== Macaca fascicularis BCAT2 (Branched-chain-amino-acid aminotransferase) ==

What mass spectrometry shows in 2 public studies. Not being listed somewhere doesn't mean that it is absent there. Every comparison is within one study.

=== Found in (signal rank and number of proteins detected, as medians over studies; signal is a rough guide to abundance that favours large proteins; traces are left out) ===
- sperm; rank 450 of 1500 (1 study)
- spinal cord; rank 1700 of 5200 (1 study)
- cerebral cortex; rank 2600 of 5300 (1 study)